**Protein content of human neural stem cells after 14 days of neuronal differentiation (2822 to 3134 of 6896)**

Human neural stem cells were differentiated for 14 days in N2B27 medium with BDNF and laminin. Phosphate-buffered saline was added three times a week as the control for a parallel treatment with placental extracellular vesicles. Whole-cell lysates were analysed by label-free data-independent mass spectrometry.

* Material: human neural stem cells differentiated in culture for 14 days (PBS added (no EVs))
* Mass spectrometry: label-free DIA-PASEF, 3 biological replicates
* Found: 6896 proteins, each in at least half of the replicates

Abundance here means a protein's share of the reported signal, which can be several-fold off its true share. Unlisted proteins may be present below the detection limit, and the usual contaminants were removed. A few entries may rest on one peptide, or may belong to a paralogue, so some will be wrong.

gene	protein	share (ppm)
PPOX	Protoporphyrinogen oxidase	46
VIPAS39	Spermatogenesis-defective protein 39 homolog	46
TRIM33	E3 ubiquitin-protein ligase TRIM33	46
KIFBP	KIF-binding protein	46
RFC4	Replication factor C subunit 4	46
PPP1R10	Serine/threonine-protein phosphatase 1 regulatory subunit 10	46
DUSP12	Dual specificity protein phosphatase 12	46
RFC3	Replication factor C subunit 3	46
MRPL9	Large ribosomal subunit protein bL9m	46
TMEM128	Transmembrane protein 128	46
CYFIP1	Cytoplasmic FMR1-interacting protein 1	46
MRPS26	Small ribosomal subunit protein mS26	46
SUDS3	Sin3 histone deacetylase corepressor complex component SDS3	46
CELF4	CUGBP Elav-like family member 4	46
ARRB2	Beta-arrestin-2	46
ACSF2	Medium-chain acyl-CoA ligase ACSF2, mitochondrial	46
TAOK1	Serine/threonine-protein kinase TAO1	46
DNAJC5	DnaJ homolog subfamily C member 5	46
CPT2	Carnitine O-palmitoyltransferase 2, mitochondrial	46
MRPL24	Large ribosomal subunit protein uL24m	46
GSKIP	GSK3B-interacting protein	46
EXOC2	Exocyst complex component 2	46
PDCL3	Phosducin-like protein 3	46
SCAMP5	Secretory carrier-associated membrane protein 5	46
CLU	Clusterin	46
NUMBL	Numb-like protein	46
SEC24B	Protein transport protein Sec24B	46
BCKDHB	2-oxoisovalerate dehydrogenase subunit beta, mitochondrial	46
PIGK	GPI-anchor transamidase	46
SNX4	Sorting nexin-4	46
TES	Testin	46
NPC1	NPC intracellular cholesterol transporter 1	46
SNAP91	Clathrin coat assembly protein AP180	46
SEC23B	Protein transport protein Sec23B	46
NCDN	Neurochondrin	46
PLA2G15	Lysosomal phospholipase A and acyltransferase	46
PPP1R18	Phostensin	46
FMC1	Protein FMC1 homolog	46
PHF21A	PHD finger protein 21A	46
RPRD2	Regulation of nuclear pre-mRNA domain-containing protein 2	46
POFUT2	GDP-fucose protein O-fucosyltransferase 2	46
SEC24A	Protein transport protein Sec24A	46
ZFHX3	Zinc finger homeobox protein 3	46
ARPC3	Actin-related protein 2/3 complex subunit 3	46
DMAC2L	ATP synthase subunit s, mitochondrial	46
ENDOD1	Endonuclease domain-containing 1 protein	45
NOLC1	Nucleolar and coiled-body phosphoprotein 1	45
SMAD4	Mothers against decapentaplegic homolog 4	45
BCAS2	Pre-mRNA-splicing factor SPF27	45
CPOX	Oxygen-dependent coproporphyrinogen-III oxidase, mitochondrial	45
NEGR1	Neuronal growth regulator 1	45
RABL2A/RABL2B	Rab-like protein 2A	45
ZMAT2	Zinc finger matrin-type protein 2	45
RBM15B	Putative RNA-binding protein 15B	45
TRNT1	CCA tRNA nucleotidyltransferase 1, mitochondrial	45
PRKAA1	5'-AMP-activated protein kinase catalytic subunit alpha-1	45
GPC3	Glypican-3	45
TIMM8A	Mitochondrial import inner membrane translocase subunit Tim8 A	45
CRAT	Carnitine O-acetyltransferase	45
GDE1	Glycerophosphodiester phosphodiesterase 1	45
PGM3	Phosphoacetylglucosamine mutase	45
SPECC1L	Cytospin-A	45
GABPA	GA-binding protein alpha chain	45
FAM3C	Protein FAM3C	45
SOX3	Transcription factor SOX-3	45
NACAD	NAC-alpha domain-containing protein 1	45
PRRC2A	Protein PRRC2A	45
UBE2A	Ubiquitin-conjugating enzyme E2 A	45
EMC7	Endoplasmic reticulum membrane protein complex subunit 7	45
PARVA	Alpha-parvin	45
STAU2	Double-stranded RNA-binding protein Staufen homolog 2	45
TSPAN13	Tetraspanin-13	45
PHF20L1	PHD finger protein 20-like protein 1	45
SMARCA1	SWI/SNF-related matrix-associated actin-dependent regulator of chromatin subfamily A member 1	45
GOPC	Golgi-associated PDZ and coiled-coil motif-containing protein	45
TMEM132A	Transmembrane protein 132A	45
FBXO22	F-box only protein 22	45
TATDN1	Deoxyribonuclease TATDN1	45
TRRAP	Transformation/transcription domain-associated protein	45
TRIM36	E3 ubiquitin-protein ligase TRIM36	45
MRPL53	Large ribosomal subunit protein mL53	45
HS2ST1	Heparan sulfate 2-O-sulfotransferase 1	45
PAK5	Serine/threonine-protein kinase PAK 5	45
NDUFS4	NADH dehydrogenase [ubiquinone] iron-sulfur protein 4, mitochondrial	45
PLPP3	Phospholipid phosphatase 3	45
MTOR	Serine/threonine-protein kinase mTOR	45
GPR89A/GPR89B	Golgi pH regulator A	45
WASHC5	WASH complex subunit 5	45
PHRF1	PHD and RING finger domain-containing protein 1	45
SLC25A20	Mitochondrial carnitine/acylcarnitine carrier protein	45
MRPL45	Large ribosomal subunit protein mL45	44
CRBN	Protein cereblon	44
NTRK2	BDNF/NT-3 growth factors receptor	44
SUPT4H1	Transcription elongation factor SPT4	44
CRNKL1	Crooked neck-like protein 1	44
SLC35B2	Adenosine 3'-phospho 5'-phosphosulfate transporter 1	44
ABRAXAS2	BRISC complex subunit Abraxas 2	44
NCK1	SH2/SH3 adapter protein NCK1	44
GCA	Grancalcin	44
EXOC3	Exocyst complex component 3	44
PWP2	Periodic tryptophan protein 2 homolog	44
GFAP	Glial fibrillary acidic protein	44
POLDIP2	Polymerase delta-interacting protein 2	44
CHMP7	Charged multivesicular body protein 7	44
LRCH2	Leucine-rich repeat and calponin homology domain-containing protein 2	44
LARP7	La-related protein 7	44
TCEAL4	Transcription elongation factor A protein-like 4	44
DNAJC13	DnaJ homolog subfamily C member 13	44
DNAJC10	DnaJ homolog subfamily C member 10	44
MLH1	DNA mismatch repair protein Mlh1	44
CENPVL1/CENPVL3/CENPVL2	Centromere protein V-like protein 1	44
CARS2	Probable cysteine--tRNA ligase, mitochondrial	44
KPNA1	Importin subunit alpha-5	44
MRPL11	Large ribosomal subunit protein uL11m	44
ERGIC2	Endoplasmic reticulum-Golgi intermediate compartment protein 2	44
EMC8	ER membrane protein complex subunit 8	44
GSPT2	Eukaryotic peptide chain release factor GTP-binding subunit ERF3B	44
YIF1B	Protein YIF1B	44
LIMD2	LIM domain-containing protein 2	44
SLC30A1	Proton-coupled zinc antiporter SLC30A1	44
PLXNA2	Plexin-A2	44
PAXX	Protein PAXX	44
PALS2	Protein PALS2	44
CCS	Copper chaperone for superoxide dismutase	44
KATNAL1	Katanin p60 ATPase-containing subunit A-like 1	44
FAT4	Protocadherin Fat 4	44
PEA15	Astrocytic phosphoprotein PEA-15	44
EPDR1	Mammalian ependymin-related protein 1	44
CBL	E3 ubiquitin-protein ligase CBL	44
BCKDHA	2-oxoisovalerate dehydrogenase subunit alpha, mitochondrial	44
H6PD	GDH/6PGL endoplasmic bifunctional protein	44
CLCN7	H(+)/Cl(-) exchange transporter 7	44
WDR47	WD repeat-containing protein 47	44
ARMT1	Damage-control phosphatase ARMT1	44
FAT3	Protocadherin Fat 3	44
NSD3	Histone-lysine N-methyltransferase NSD3	44
MRPL22	Large ribosomal subunit protein uL22m	44
STK4	Serine/threonine-protein kinase 4	44
MED20	Mediator of RNA polymerase II transcription subunit 20	44
IQGAP2	Ras GTPase-activating-like protein IQGAP2	44
NEK9	Serine/threonine-protein kinase Nek9	44
MIX23	Protein MIX23	44
MSMO1	Methylsterol monooxygenase 1	44
EIF2B2	Translation initiation factor eIF2B subunit beta	44
CA14	Carbonic anhydrase 14	43
UBTD2	Ubiquitin domain-containing protein 2	43
PPP2R5C	Serine/threonine-protein phosphatase 2A 56 kDa regulatory subunit gamma isoform	43
DBT	Lipoamide acyltransferase component of branched-chain alpha-keto acid dehydrogenase complex, mitochondrial	43
ASCC1	Activating signal cointegrator 1 complex subunit 1	43
ALG8	Dolichyl pyrophosphate Glc1Man9GlcNAc2 alpha-1,3-glucosyltransferase	43
VPS72	Vacuolar protein sorting-associated protein 72 homolog	43
LRIG1	Leucine-rich repeats and immunoglobulin-like domains protein 1	43
CHD3	Chromodomain-helicase-DNA-binding protein 3	43
RUSF1	RUS family member 1	43
YEATS2	YEATS domain-containing protein 2	43
NCAM2	Neural cell adhesion molecule 2	43
GRK2	Beta-adrenergic receptor kinase 1	43
ACYP1	Acylphosphatase-1	43
GMPPA	Mannose-1-phosphate guanylyltransferase regulatory subunit alpha	43
DOCK1	Dedicator of cytokinesis protein 1	43
RRBP1	Ribosome-binding protein 1	43
ADAM9	Disintegrin and metalloproteinase domain-containing protein 9	43
METTL16	RNA N(6)-adenosine-methyltransferase METTL16	43
PUM1	Pumilio homolog 1	43
REXO2	Oligoribonuclease, mitochondrial	43
MT-ND4	NADH-ubiquinone oxidoreductase chain 4	43
MPRIP	Myosin phosphatase Rho-interacting protein	43
TBL2	Transducin beta-like protein 2	43
BCS1L	Mitochondrial chaperone BCS1	43
WDFY1	WD repeat and FYVE domain-containing protein 1	43
CNPY4	Protein canopy homolog 4	43
RABGGTA	Geranylgeranyl transferase type-2 subunit alpha	43
PPM1L	Protein phosphatase 1L	43
PTPRZ1	Receptor-type tyrosine-protein phosphatase zeta	43
SGF29	SAGA-associated factor 29	43
PPCS	Phosphopantothenate--cysteine ligase	43
BORCS5	BLOC-1-related complex subunit 5	43
PIP4P2	Type 2 phosphatidylinositol 4,5-bisphosphate 4-phosphatase	42
HLCS	Biotin--protein ligase	42
TM7SF3	Transmembrane 7 superfamily member 3	42
BRD1	Bromodomain-containing protein 1	42
PRPS2	Ribose-phosphate pyrophosphokinase 2	42
CTTNBP2NL	CTTNBP2 N-terminal-like protein	42
XRCC1	DNA repair protein XRCC1	42
SCG3	Secretogranin-3	42
TMED8	Protein TMED8	42
GUK1	Guanylate kinase	42
CHCHD1	Small ribosomal subunit protein mS37	42
NELFB	Negative elongation factor B	42
NAA35	N-alpha-acetyltransferase 35, NatC auxiliary subunit	42
ZCCHC17	Zinc finger CCHC domain-containing protein 17	42
TBL1XR1	F-box-like/WD repeat-containing protein TBL1XR1	42
GAK	Cyclin-G-associated kinase	42
SLC1A4	Neutral amino acid transporter A	42
PPP4R1	Serine/threonine-protein phosphatase 4 regulatory subunit 1	42
FAF1	FAS-associated factor 1	42
MRPL48	Large ribosomal subunit protein mL48	42
TNIK	TRAF2 and NCK-interacting protein kinase	42
CHID1	Chitinase domain-containing protein 1	42
ZC3HC1	Zinc finger C3HC-type protein 1	42
ARL10	ADP-ribosylation factor-like protein 10	42
NOL7	U3 small nucleolar RNA-associated protein NOL7	42
ERBB4	Receptor tyrosine-protein kinase erbB-4	42
DDR1	Epithelial discoidin domain-containing receptor 1	42
MAD1L1	Mitotic spindle assembly checkpoint protein MAD1	42
ARFGEF1	Brefeldin A-inhibited guanine nucleotide-exchange protein 1	42
TAX1BP3	Tax1-binding protein 3	42
QPRT	Nicotinate-nucleotide pyrophosphorylase [carboxylating]	42
PATZ1	POZ-, AT hook-, and zinc finger-containing protein 1	42
CIAO1	Probable cytosolic iron-sulfur protein assembly protein CIAO1	42
PEF1	Peflin	42
PLXNB1	Plexin-B1	42
TPPP	Tubulin polymerization-promoting protein	42
GOLGA7	Golgin subfamily A member 7	42
PSMG1	Proteasome assembly chaperone 1	42
SAMHD1	Deoxynucleoside triphosphate triphosphohydrolase SAMHD1	42
HSF1	Heat shock factor protein 1	42
MRPL37	Large ribosomal subunit protein mL37	42
PCM1	Pericentriolar material 1 protein	42
SRPK1	SRSF protein kinase 1	42
DDX50	ATP-dependent RNA helicase DDX50	42
CAMSAP1	Calmodulin-regulated spectrin-associated protein 1	42
CCDC93	Coiled-coil domain-containing protein 93	42
COA7	Cytochrome c oxidase assembly factor 7	42
GSTA4	Glutathione S-transferase A4	42
ELAVL4	ELAV-like protein 4	42
DDRGK1	DDRGK domain-containing protein 1	42
BCL2L1	Bcl-2-like protein 1	42
TMEM205	Transmembrane protein 205	42
DERL2	Derlin-2	42
DDX39A	ATP-dependent RNA helicase DDX39A	42
TRIM3	Tripartite motif-containing protein 3	42
MLST8	Target of rapamycin complex subunit LST8	42
ARHGEF12	Rho guanine nucleotide exchange factor 12	42
CCNK	Cyclin-K	42
AIDA	Axin interactor, dorsalization-associated protein	42
PALMD	Palmdelphin	42
NAXE	NAD(P)H-hydrate epimerase	41
LCLAT1	Lysocardiolipin acyltransferase 1	41
EXOSC1	Exosome complex component CSL4	41
TSR1	Pre-rRNA-processing protein TSR1 homolog	41
PODXL2	Podocalyxin-like protein 2	41
CNOT9	CCR4-NOT transcription complex subunit 9	41
PGM1	Phosphoglucomutase-1	41
RPUSD3	Mitochondrial mRNA pseudouridine synthase RPUSD3	41
COMT	Catechol O-methyltransferase	41
MCRIP1	Mapk-regulated corepressor-interacting protein 1	41
ARHGAP21	Rho GTPase-activating protein 21	41
FAM50A	Protein FAM50A	41
MRPS24	Small ribosomal subunit protein uS3m	41
EPHX1	Epoxide hydrolase 1	41
UBE2T	Ubiquitin-conjugating enzyme E2 T	41
AKAP17A	A-kinase anchor protein 17A	41
PDE1A	Dual specificity calcium/calmodulin-dependent 3',5'-cyclic nucleotide phosphodiesterase 1A	41
TBL3	Transducin beta-like protein 3	41
FERMT2	Fermitin family homolog 2	41
SKIC3	Superkiller complex protein 3	41
TST	Thiosulfate sulfurtransferase	41
TYMS	Thymidylate synthase	41
CWF19L1	CWF19-like protein 1	41
EFNB2	Ephrin-B2	41
ITCH	E3 ubiquitin-protein ligase Itchy homolog	41
ADGRL2	Adhesion G protein-coupled receptor L2	41
TNPO2	Transportin-2	41
PTCD3	Small ribosomal subunit protein mS39	41
CCDC127	Coiled-coil domain-containing protein 127	41
DPY19L1	Protein C-mannosyl-transferase DPY19L1	41
FIS1	Mitochondrial fission 1 protein	41
PPFIA3	Liprin-alpha-3	41
DNAAF5	Dynein axonemal assembly factor 5	41
NENF	Neudesin	41
GNL3	Guanine nucleotide-binding protein-like 3	41
SLC25A46	Mitochondrial outer membrane protein SLC25A46	41
IDH3B	Isocitrate dehydrogenase [NAD] subunit beta, mitochondrial	41
ZCCHC8	Zinc finger CCHC domain-containing protein 8	41
SLC39A6	Zinc transporter ZIP6	41
ARFIP2	Arfaptin-2	41
C9orf78	Splicing factor C9orf78	41
SCAF1	Splicing factor, arginine/serine-rich 19	41
FN3K	Fructosamine-3-kinase	41
MPC2	Mitochondrial pyruvate carrier 2	41
ZNF768	Zinc finger protein 768	41
UFSP2	Ufm1-specific protease 2	41
ARL15	ADP-ribosylation factor-like protein 15	41
GNB4	Guanine nucleotide-binding protein subunit beta-4	41
EXOC6B	Exocyst complex component 6B	41
POLB	DNA polymerase beta	40
METTL3	N(6)-adenosine-methyltransferase catalytic subunit METTL3	40
PLCB4	1-phosphatidylinositol 4,5-bisphosphate phosphodiesterase beta-4	40
B3GAT3	Galactosylgalactosylxylosylprotein 3-beta-glucuronosyltransferase 3	40
ITFG1	T-cell immunomodulatory protein	40
SVIL	Supervillin	40
ACOT9	Acyl-coenzyme A thioesterase 9, mitochondrial	40
JAGN1	Protein jagunal homolog 1	40
ABCB7	Iron-sulfur clusters transporter ABCB7, mitochondrial	40
AAK1	AP2-associated protein kinase 1	40
CEND1	Cell cycle exit and neuronal differentiation protein 1	40
PITRM1	Presequence protease, mitochondrial	40
RASA3	Ras GTPase-activating protein 3	40
PHPT1	14 kDa phosphohistidine phosphatase	40
CLN5	Bis(monoacylglycero)phosphate synthase CLN5	40
CHD8	Chromodomain-helicase-DNA-binding protein 8	40
MSRB2	Methionine-R-sulfoxide reductase B2, mitochondrial	40
DMAP1	DNA methyltransferase 1-associated protein 1	40
HAUS5	HAUS augmin-like complex subunit 5	40
P4HTM	Transmembrane prolyl 4-hydroxylase	40
GOLGB1	Golgin subfamily B member 1	40
POLD1	DNA polymerase delta catalytic subunit	40
PPP2R2D	Serine/threonine-protein phosphatase 2A 55 kDa regulatory subunit B delta isoform	40
EML1	Echinoderm microtubule-associated protein-like 1	40
NELFA	Negative elongation factor A	40
SYNRG	Synergin gamma	40
PDCL	Phosducin-like protein	40